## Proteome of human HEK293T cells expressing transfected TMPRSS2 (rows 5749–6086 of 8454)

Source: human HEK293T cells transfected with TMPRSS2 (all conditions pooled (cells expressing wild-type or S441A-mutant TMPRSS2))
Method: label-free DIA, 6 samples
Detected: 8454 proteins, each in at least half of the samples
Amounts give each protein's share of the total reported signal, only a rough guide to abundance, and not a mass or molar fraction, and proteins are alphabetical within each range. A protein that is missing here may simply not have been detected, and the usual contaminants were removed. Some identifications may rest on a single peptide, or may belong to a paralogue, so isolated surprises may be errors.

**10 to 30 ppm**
ABCB8 – Mitochondrial potassium channel ATP-binding subunit
ABCC5 – ATP-binding cassette sub-family C member 5
ABRAXAS1 – BRCA1-A complex subunit Abraxas 1
ACAT2 – Acetyl-CoA acetyltransferase, cytosolic
ACBD5 – Acyl-CoA-binding domain-containing protein 5
ADGRL3 – Adhesion G protein-coupled receptor L3
ADSS1 – Adenylosuccinate synthetase isozyme 1
AGGF1 – Angiogenic factor with G patch and FHA domains 1
AGPAT4 – 1-acyl-sn-glycerol-3-phosphate acyltransferase delta
AK6 – Adenylate kinase isoenzyme 6
AKT2 – RAC-beta serine/threonine-protein kinase
ALDH1A1 – Aldehyde dehydrogenase 1A1
AMBRA1 – Activating molecule in BECN1-regulated autophagy protein 1
AMFR – E3 ubiquitin-protein ligase AMFR
AMMECR1 – Nuclear protein AMMECR1
APC – Adenomatous polyposis coli protein
APOBEC3B – DNA dC->dU-editing enzyme APOBEC-3B
APPL2 – DCC-interacting protein 13-beta
ARHGAP18 – Rho GTPase-activating protein 18
ARL6IP6 – ADP-ribosylation factor-like protein 6-interacting protein 6
ASAH1 – Acid ceramidase
ASAP2 – Arf-GAP with SH3 domain, ANK repeat and PH domain-containing protein 2
ATAD5 – ATPase family AAA domain-containing protein 5
ATF7 – Cyclic AMP-dependent transcription factor ATF-7
ATG4B – Cysteine protease ATG4B
ATOX1 – Copper transport protein ATOX1
ATP11B – Phospholipid-transporting ATPase IF
ATP5MK – ATP synthase F(0) complex subunit k, mitochondrial
ATP8A1 – Phospholipid-transporting ATPase IA
BBS2 – BBSome complex member BBS2
BBS4 – BBSome complex member BBS4
BDH1 – D-beta-hydroxybutyrate dehydrogenase, mitochondrial
BECN1 – Beclin-1
BIRC2 – Baculoviral IAP repeat-containing protein 2
BORCS7 – BLOC-1-related complex subunit 7
BRSK1 – Serine/threonine-protein kinase BRSK1
C15orf39 – Uncharacterized protein C15orf39
C1orf52 – UPF0690 protein C1orf52
C8orf82 – UPF0598 protein C8orf82
CACNA2D1 – Voltage-dependent calcium channel subunit alpha-2/delta-1
CAPG – Macrophage-capping protein
CARMIL2 – Capping protein, Arp2/3 and myosin-I linker protein 2
CASP8AP2 – CASP8-associated protein 2
CCDC186 – Coiled-coil domain-containing protein 186
CENPK – Centromere protein K
CENPL – Centromere protein L
CENPP – Centromere protein P
CENPX – Centromere protein X
CFAP410 – Cilia- and flagella-associated protein 410
CHCHD7 – Coiled-coil-helix-coiled-coil-helix domain-containing protein 7
CIAO2A – Cytosolic iron-sulfur assembly component 2A
CLCN3 – H(+)/Cl(-) exchange transporter 3
CLEC16A – Protein CLEC16A
CLIP2 – CAP-Gly domain-containing linker protein 2
CLK3 – Dual specificity protein kinase CLK3
CLK4 – Dual specificity protein kinase CLK4
CNNM2 – Metal transporter CNNM2
COL4A2 – Collagen alpha-2(IV) chain
COL6A1 – Collagen alpha-1(VI) chain
COMMD7 – COMM domain-containing protein 7
COPS8 – COP9 signalosome complex subunit 8
CROT – Peroxisomal carnitine O-octanoyltransferase
CTDP1 – RNA polymerase II subunit A C-terminal domain phosphatase
CTDSP2 – Carboxy-terminal domain RNA polymerase II polypeptide A small phosphatase 2
CTSH – Pro-cathepsin H
CYB5A – Cytochrome b5
CYB5R4 – Cytochrome b5 reductase 4
CYHR1 – Cysteine and histidine-rich protein 1
CYP2S1 – Cytochrome P450 2S1
CYTH1 – Cytohesin-1
DACH1 – Dachshund homolog 1
DCAF6 – DDB1- and CUL4-associated factor 6
DEPDC1 – DEP domain-containing protein 1A
DEPDC1B – DEP domain-containing protein 1B
DESI1 – Desumoylating isopeptidase 1
DIPK2A – Divergent protein kinase domain 2A
DMXL1 – DmX-like protein 1
DNAJC16 – DnaJ homolog subfamily C member 16
DNAJC25 – DnaJ homolog subfamily C member 25
DNAJC30 – DnaJ homolog subfamily C member 30, mitochondrial
DOCK6 – Dedicator of cytokinesis protein 6
DPP8 – Dipeptidyl peptidase 8
DROSHA – Ribonuclease 3
E2F6 – Transcription factor E2F6
EDEM3 – ER degradation-enhancing alpha-mannosidase-like protein 3
EDRF1 – Erythroid differentiation-related factor 1
ELK1 – ETS domain-containing protein Elk-1
ENKD1 – Enkurin domain-containing protein 1
ENTR1 – Endosome-associated-trafficking regulator 1
EPC2 – Enhancer of polycomb homolog 2
EPG5 – Ectopic P granules protein 5 homolog
EXT2 – Exostosin-2
FADS1 – Acyl-CoA (8-3)-desaturase
FAM193A – Protein FAM193A
FAM193B – Protein FAM193B
FAM32A – Protein FAM32A
FAM50B – Protein FAM50B
FAM89B – Leucine repeat adapter protein 25
FANCG – Fanconi anemia group G protein
FASTKD3 – FAST kinase domain-containing protein 3, mitochondrial
FBXW2 – F-box/WD repeat-containing protein 2
FCSK – L-fucose kinase
FEM1B – Protein fem-1 homolog B
FNDC3B – Fibronectin type III domain-containing protein 3B
FOXO1 – Forkhead box protein O1
FOXO3 – Forkhead box protein O3
GALC – Galactocerebrosidase
GAS2L3 – GAS2-like protein 3
GET1 – Guided entry of tail-anchored proteins factor 1
GHRL – Appetite-regulating hormone
GMPR – GMP reductase 1
GNAI3 – Guanine nucleotide-binding protein G(i) subunit alpha-3
GOLGA1 – Golgin subfamily A member 1
GP1BB – Platelet glycoprotein Ib beta chain
GPC1 – Glypican-1
GPRIN1 – G protein-regulated inducer of neurite outgrowth 1
GPS2 – G protein pathway suppressor 2
GRAMD1A – Protein Aster-A
GSE1 – Genetic suppressor element 1
GSK3B – Glycogen synthase kinase-3 beta
GSTM4 – Glutathione S-transferase Mu 4
HIP1R – Huntingtin-interacting protein 1-related protein
HIVEP2 – Transcription factor HIVEP2
HOXC11 – Homeobox protein Hox-C11
HPS4 – BLOC-3 complex member HPS4
IFIT1 – Antiviral innate immune response effector IFIT1
IFT122 – Intraflagellar transport protein 122 homolog
IFT43 – Intraflagellar transport protein 43 homolog
IMMP1L – Mitochondrial inner membrane protease subunit 1
IMMP2L – Mitochondrial inner membrane protease subunit 2
ISCA1 – Iron-sulfur cluster assembly 1 homolog, mitochondrial
ITFG1 – T-cell immunomodulatory protein
JRK – Jerky protein homolog
KANSL2 – KAT8 regulatory NSL complex subunit 2
KAT2B – Histone acetyltransferase KAT2B
KDM2B – Lysine-specific demethylase 2B
KDM4A – Lysine-specific demethylase 4A
KDM5B – Lysine-specific demethylase 5B
KDM8 – Bifunctional peptidase and arginyl-hydroxylase JMJD5
KEAP1 – Kelch-like ECH-associated protein 1
KMT2C – Histone-lysine N-methyltransferase 2C
KPNA7 – Importin subunit alpha-8
LAMB1 – Laminin subunit beta-1
LAMB2 – Laminin subunit beta-2
LAMTOR5 – Ragulator complex protein LAMTOR5
LIAS – Lipoyl synthase, mitochondrial
LIMCH1 – LIM and calponin homology domains-containing protein 1
LIN54 – Protein lin-54 homolog
LRIG1 – Leucine-rich repeats and immunoglobulin-like domains protein 1
LSM11 – U7 snRNA-associated Sm-like protein LSm11
LYRM4 – LYR motif-containing protein 4
MADD – MAP kinase-activating death domain protein
MAN1B1 – Endoplasmic reticulum mannosyl-oligosaccharide 1,2-alpha-mannosidase
MAN2C1 – Alpha-mannosidase 2C1
MAP3K2 – Mitogen-activated protein kinase kinase kinase 2
MAP7 – Ensconsin
MAPK13 – Mitogen-activated protein kinase 13
MAPKAP1 – Target of rapamycin complex 2 subunit MAPKAP1
MB21D2 – Nucleotidyltransferase MB21D2
MBD2 – Methyl-CpG-binding domain protein 2
MBTD1 – MBT domain-containing protein 1
MECOM – Histone-lysine N-methyltransferase MECOM
MED25 – Mediator of RNA polymerase II transcription subunit 25
MEIS1 – Homeobox protein Meis1
MIB1 – E3 ubiquitin-protein ligase MIB1
MICU1 – Calcium uptake protein 1, mitochondrial
MLLT6 – Protein AF-17
MMADHC – Cobalamin trafficking protein CblD
MOCOS – Molybdenum cofactor sulfurase
MOCS1 – Molybdenum cofactor biosynthesis protein 1
MPC2 – Mitochondrial pyruvate carrier 2
MPDZ – Multiple PDZ domain protein
MPHOSPH10 – U3 small nucleolar ribonucleoprotein protein MPP10
MRC2 – C-type mannose receptor 2
MRPL57 – Large ribosomal subunit protein mL63
MSL2 – E3 ubiquitin-protein ligase MSL2
MT-CYB – Cytochrome b
MTCL1 – Microtubule cross-linking factor 1
MTIF3 – Translation initiation factor IF-3, mitochondrial
MTRES1 – Mitochondrial transcription rescue factor 1
MTRF1 – Peptide chain release factor 1, mitochondrial
MYO5C – Unconventional myosin-Vc
NAXD – ATP-dependent (S)-NAD(P)H-hydrate dehydratase
NBEAL1 – Neurobeachin-like protein 1
NCKAP5L – Nck-associated protein 5-like
NEB – Nebulin
NEURL4 – Neuralized-like protein 4
NFIA – Nuclear factor 1 A-type
NHERF2 – Na(+)/H(+) exchange regulatory cofactor NHE-RF2
NLGN1 – Neuroligin-1
NPHP3 – Nephrocystin-3
NPTN – Neuroplastin
NR2F6 – Nuclear receptor subfamily 2 group F member 6
NRP1 – Neuropilin-1
ODF2 – Outer dense fiber protein 2
PARVB – Beta-parvin
PBXIP1 – Pre-B-cell leukemia transcription factor-interacting protein 1
PCDH10 – Protocadherin-10
PCLO – Protein piccolo
PDE5A – cGMP-specific 3',5'-cyclic phosphodiesterase
PET117 – Protein PET117 homolog, mitochondrial
PEX14 – Peroxisomal membrane protein PEX14
PEX7 – Peroxisomal targeting signal 2 receptor
PGM5 – Phosphoglucomutase-like protein 5
PHLDB1 – Pleckstrin homology-like domain family B member 1
PIGA – Phosphatidylinositol N-acetylglucosaminyltransferase subunit A
PIK3AP1 – Phosphoinositide 3-kinase adapter protein 1
PLCB4 – 1-phosphatidylinositol 4,5-bisphosphate phosphodiesterase beta-4
PLD6 – Mitochondrial cardiolipin hydrolase
PNMA2 – Paraneoplastic antigen Ma2
POMT2 – Protein O-mannosyl-transferase 2
POU4F1 – POU domain, class 4, transcription factor 1
PPCDC – Phosphopantothenoylcysteine decarboxylase
PPFIA3 – Liprin-alpha-3
PPP1R11 – E3 ubiquitin-protein ligase PPP1R11
PPP2R5B – Serine/threonine-protein phosphatase 2A 56 kDa regulatory subunit beta isoform
PRKG1 – cGMP-dependent protein kinase 1
PRXL2B – Prostamide/prostaglandin F synthase
PTEN – Phosphatidylinositol 3,4,5-trisphosphate 3-phosphatase and dual-specificity protein phosphatase PTEN
PXN – Paxillin
QPCTL – Glutaminyl-peptide cyclotransferase-like protein
RAB39B – Ras-related protein Rab-39B
RAD17 – Cell cycle checkpoint protein RAD17
RAD51B – DNA repair protein RAD51 homolog 2
RANBP10 – Ran-binding protein 10
RASSF8 – Ras association domain-containing protein 8
RBBP8 – DNA endonuclease RBBP8
RBM3 – RNA-binding protein 3
RENBP – N-acylglucosamine 2-epimerase
REST – RE1-silencing transcription factor
RIOK3 – Serine/threonine-protein kinase RIO3
RMI1 – RecQ-mediated genome instability protein 1
RNASEL – 2-5A-dependent ribonuclease
RNF181 – E3 ubiquitin-protein ligase RNF181
RNF41 – E3 ubiquitin-protein ligase NRDP1
RPP21 – Ribonuclease P protein subunit p21
RPS27L – Ribosomal protein eS27-like
RSAD1 – Radical S-adenosyl methionine domain-containing protein 1, mitochondrial
RSRC2 – Arginine/serine-rich coiled-coil protein 2
RTTN – Rotatin
SAC3D1 – SAC3 domain-containing protein 1
SCAP – Sterol regulatory element-binding protein cleavage-activating protein
SEPTIN10 – Septin-10
SEPTIN5 – Septin-5
SETD9 – SET domain-containing protein 9
SFR1 – Swi5-dependent recombination DNA repair protein 1 homolog
SH3D19 – SH3 domain-containing protein 19
SHCBP1 – SHC SH2 domain-binding protein 1
SHROOM1 – Protein Shroom1
SIGLEC6 – Sialic acid-binding Ig-like lectin 6
SIK2 – Serine/threonine-protein kinase SIK2
SINHCAF – SIN3-HDAC complex-associated factor
SIPA1 – Signal-induced proliferation-associated protein 1
SIVA1 – Apoptosis regulatory protein Siva
SIX5 – Homeobox protein SIX5
SKA3 – Spindle and kinetochore-associated protein 3
SLC1A3 – Excitatory amino acid transporter 1
SLC25A14 – Brain mitochondrial carrier protein 1
SLC27A6 – Long-chain fatty acid transport protein 6
SLC30A5 – Proton-coupled zinc antiporter SLC30A5
SLC39A14 – Metal cation symporter ZIP14
SLC7A6OS – Probable RNA polymerase II nuclear localization protein SLC7A6OS
SMPD2 – Sphingomyelin phosphodiesterase 2
SNRNP48 – U11/U12 small nuclear ribonucleoprotein 48 kDa protein
SNX13 – Sorting nexin-13
SORBS1 – Sorbin and SH3 domain-containing protein 1
SP3 – Transcription factor Sp3
SPIRE1 – Protein spire homolog 1
SQOR – Sulfide:quinone oxidoreductase, mitochondrial
STBD1 – Starch-binding domain-containing protein 1
STK11 – Serine/threonine-protein kinase STK11
STK33 – Serine/threonine-protein kinase 33
SUPT20H – Transcription factor SPT20 homolog
SURF2 – Surfeit locus protein 2
SYT1 – Synaptotagmin-1
TAF4B – Transcription initiation factor TFIID subunit 4B
TANC1 – Protein TANC1
TARBP2 – RISC-loading complex subunit TARBP2
TBCC – Tubulin-specific chaperone C
TBCK – TBC domain-containing protein kinase-like protein
TCF19 – Transcription factor 19
TCTN3 – Tectonic-3
TDG – G/T mismatch-specific thymine DNA glycosylase
TDRD3 – Tudor domain-containing protein 3
TFE3 – Transcription factor E3
TIMM23/TIMM23B – Mitochondrial import inner membrane translocase subunit Tim23
TIMP1 – Metalloproteinase inhibitor 1
TMEM104 – Transmembrane protein 104
TMEM223 – Transmembrane protein 223
TMEM51 – Transmembrane protein 51
TMEM87A – Transmembrane protein 87A
TNFAIP3 – Tumor necrosis factor alpha-induced protein 3
TOMM7 – Mitochondrial import receptor subunit TOM7 homolog
TONSL – Tonsoku-like protein
TPPP3 – Tubulin polymerization-promoting protein family member 3
TRAF6 – TNF receptor-associated factor 6
TRIM32 – E3 ubiquitin-protein ligase TRIM32
TRIM71 – E3 ubiquitin-protein ligase TRIM71
TRPS1 – Zinc finger transcription factor Trps1
TTC14 – Tetratricopeptide repeat protein 14
TXNDC15 – Thioredoxin domain-containing protein 15
UBAC2 – Ubiquitin-associated domain-containing protein 2
UBALD1 – UBA-like domain-containing protein 1
UBASH3B – Ubiquitin-associated and SH3 domain-containing protein B
UBE2J2 – Ubiquitin-conjugating enzyme E2 J2
UBE2L6 – Ubiquitin/ISG15-conjugating enzyme E2 L6
UBE3B – Ubiquitin-protein ligase E3B
UEVLD – Ubiquitin-conjugating enzyme E2 variant 3
UGT8 – 2-hydroxyacylsphingosine 1-beta-galactosyltransferase
UPP1 – Uridine phosphorylase 1
USP42 – Ubiquitin carboxyl-terminal hydrolase 42
USP46 – Ubiquitin carboxyl-terminal hydrolase 46
UTP14C – U3 small nucleolar RNA-associated protein 14 homolog C
VPS37B – Vacuolar protein sorting-associated protein 37B
VRK2 – Serine/threonine-protein kinase VRK2
WASHC3 – WASH complex subunit 3
WDFY3 – WD repeat and FYVE domain-containing protein 3
WDR53 – WD repeat-containing protein 53
WDR62 – WD repeat-containing protein 62
YIPF5 – Protein YIPF5
YOD1 – Ubiquitin thioesterase OTU1
ZBTB1 – Zinc finger and BTB domain-containing protein 1
ZDHHC20 – Palmitoyltransferase ZDHHC20
ZDHHC6 – Palmitoyltransferase ZDHHC6
ZEB1 – Zinc finger E-box-binding homeobox 1
ZFYVE26 – Zinc finger FYVE domain-containing protein 26
ZFYVE9 – Zinc finger FYVE domain-containing protein 9
ZKSCAN1 – Zinc finger protein with KRAB and SCAN domains 1
ZNF268 – Zinc finger protein 268
ZNF280B – Zinc finger protein 280B
ZNF507 – Zinc finger protein 507
ZNF609 – Zinc finger protein 609
ZNF639 – Zinc finger protein 639
ZNF652 – Zinc finger protein 652
ZNF689 – Zinc finger protein 689
ZNF709 – Zinc finger protein 709
ZNF740 – Zinc finger protein 740
ZSWIM6 – Zinc finger SWIM domain-containing protein 6